== GPM1, Phosphoglycerate mutase 1, Saccharomyces cerevisiae [P00950] ==

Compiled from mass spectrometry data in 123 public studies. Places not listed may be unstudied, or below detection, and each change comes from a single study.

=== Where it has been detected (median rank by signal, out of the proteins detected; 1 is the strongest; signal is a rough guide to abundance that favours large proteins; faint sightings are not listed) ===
• cultured cells: no. 13 of 2800 (96 studies, middle half 9 to 22)
• meiotic cells: no. 22 of 2600 (1 study)
• colonies: no. 31 of 2500 (1 study)
• yeast bread (Triticum aestivum with Saccharomyces cerevisiae): no. 48 of 1400 (1 study)

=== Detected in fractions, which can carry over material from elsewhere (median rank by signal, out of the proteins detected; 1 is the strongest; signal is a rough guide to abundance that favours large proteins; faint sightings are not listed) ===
• cultured cells, soluble fraction: no. 14 of 2200 (4 studies, 11 to 24)
• cultured cells, cytosol: no. 16 of 2600 (1 study)
• cultured cells, vacuoles: no. 40 of 1600 (4 studies, 18 to 59)
• cultured cells, monosome fraction F1: no. 40 of 1000 (1 study)
• cultured cells, 6,000 g pellet: no. 94 of 4000 (1 study)
• cultured cells, 12,000 g pellet: no. 93 of 3600 (1 study)
• cultured cells, 3,000 g pellet: no. 99 of 3900 (1 study)
• cultured cells, insoluble fraction: no. 88 of 3000 (2 studies, 84 to 92)
• cultured cells, polysome fraction F2 (disomes): no. 49 of 920 (1 study)
• cultured cells, polysome fraction F3: no. 51 of 840 (1 study)
• cultured cells, 1,000 g pellet: no. 120 of 3900 (1 study)
• cultured cells, 24,000 g pellet: no. 110 of 3400 (1 study)
• cultured cells, nucleus: no. 120 of 3400 (2 studies, 26 to 210)
• cultured cells, polysome fraction F4: no. 61 of 810 (1 study)
• cultured cells, heavy polysome fraction F5: no. 60 of 680 (1 study)
• cultured cells, chromatin: no. 170 of 4300 (2 studies, 160 to 170)
• cultured cells, mitochondria: no. 150 of 2700 (6 studies, 47 to 310)
• cultured cells, 78,000 g pellet: no. 160 of 2800 (1 study)
• cultured cells, ribosomes: no. 160 of 1900 (1 study)
• cultured cells, vacuolar membrane: no. 340 of 2600 (1 study)

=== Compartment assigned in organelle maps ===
• cytosol: yeast cells

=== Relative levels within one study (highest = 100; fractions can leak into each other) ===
• fractions of cultured cells: whole 100, crude membranes 11, carbonate-washed membranes 4, ER membranes, Rtn1 immunoisolation 3
• fractions of cultured cells: 100 kDa filter retentate 100, 50 kDa filter retentate 84, 30 kDa filter retentate 4
• fractions of cultured cells: cytosol 100, 3,000 g pellet 29, 1,000 g pellet 26, 12,000 g pellet 24, down to 78,000 g pellet 15

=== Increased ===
• Saccharomyces cerevisiae chemostat cultures at dilution rate 0.2 per hour; nitrogen limitation (C/N 50) vs carbon limitation: 2x (n=2)
• Saccharomyces cerevisiae chemostat cultures at dilution rate 0.2 per hour; nitrogen limitation (C/N 115) vs carbon limitation: 2.4x (n=2)
• Saccharomyces cerevisiae cells; 42 °C for 60 min vs 25 °C, Hsf1-depleted Msn2/4-deleted cells: 2.5x (n=3)
• Saccharomyces cerevisiae cells; 37 °C for 60 min vs 25 °C, Hsf1-depleted Msn2/4-deleted cells: 2.2x (n=3)
• Saccharomyces cerevisiae cells; Hsf1 depletion with Msn2/Msn4 deletion vs wild type, at 37 °C for 60 min: 2.2x (n=3)
• Saccharomyces cerevisiae cells; Hsf1 depletion with Msn2/Msn4 deletion vs wild type, at 42 °C for 60 min: 1.7x (n=3)
• Saccharomyces cerevisiae anchor-away strain cells; 42 °C for 30 min vs 25 °C, Hsf1-depleted Msn2/4-deleted cells: 1.7x (n=3)
• sucrose gradient fractions of formaldehyde-crosslinked cytoplasmic extracts from Saccharomyces cerevisiae BY4741 cells; 0.45 mM H2O2 (15 min) vs untreated, monosome fraction: 3.1x (n=4)
• clarified lysate of Saccharomyces cerevisiae BY4742 cells from log-phase culture; desiccated and rehydrated soluble fraction vs total lysate: 1.7x (n=3)

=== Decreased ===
• Saccharomyces cerevisiae BY4741 yeast cells; GC7 vs no GC7, both in spe1 deletion under 6 h nitrogen starvation: 1.5x (n=4)
• Saccharomyces cerevisiae BY4741 cells grown in YPD; tif51A-3 eIF5A mutant vs wild-type, both at 25°C: 1.5x (n=3)
• Saccharomyces cerevisiae cells; ethanol vs glucose as carbon source, wild type: 1.7x (n=4)
• whole cells of Saccharomyces cerevisiae strain BY4741; oleate vs glucose as carbon source: 1.6x (n=4)

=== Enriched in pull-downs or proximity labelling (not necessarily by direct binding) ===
• anti-HA pull-downs from Saccharomyces cerevisiae cell lysates; HA-PUB1 mutant N pull-down vs background control pull-down: 2.4x (n=5)
• anti-GFP pull-downs from rapamycin-treated Saccharomyces cerevisiae cells; eGFP-Atg8 pull-down vs untagged control: 2.1x (n=4)
• anti-V5 pull-downs of V5-Pdr3 from W303 yeast cells vs anti-V5 pull-downs from W303 yeast cells (no V5 tag control); V5-Pdr3 pull-down vs untagged control, both under import stress: 2.1x (n=2)
• streptavidin pull-downs of biotinylated proteins from isolated mitochondria of Saccharomyces cerevisiae; intermembrane space APEX vs no APEX, wild type: 9.3x (n=4)

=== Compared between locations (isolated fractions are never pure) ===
• high-speed sedimentation fractions of cross-linked lysate of Saccharomyces cerevisiae cells expressing Myc-tagged Tpk3; pellet vs supernatant fraction, unstressed: 37x lower (n=3)
• Saccharomyces cerevisiae cells expressing Elo3 bait grown in SCD complete medium; Elo3-isolated ER membranes vs whole cell lysate: 6.7x lower (n=3)
• Saccharomyces cerevisiae cells expressing Rtn1 bait grown in SCD complete medium; Rtn1-isolated ER membranes vs whole cell lysate: 6.4x lower (n=3)

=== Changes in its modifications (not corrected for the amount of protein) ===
• S116 phosphorylation (P00950): W303 Saccharomyces cerevisiae cells synchronized in G1 with alpha factor and released; nocodazole mitotic arrest (90 min) vs early S-phase (30 min) after release from G1: 1.3x lower (n=3)
• S197 phosphorylation (P00950): Saccharomyces cerevisiae cells grown in SD medium; 8 days of starvation vs exponential growth, both untreated: 2.5x higher (n=3)
• T55 phosphorylation (P00950): Saccharomyces cerevisiae wild-type cells grown in synthetic dextrose complete medium; nitrogen starvation vs exponential growth, wild type: 1.6x higher (n=6)
• T64 phosphorylation (P00950): Saccharomyces cerevisiae wild-type cells grown in synthetic dextrose complete medium; nitrogen starvation vs exponential growth, wild type: 1.6x higher (n=6)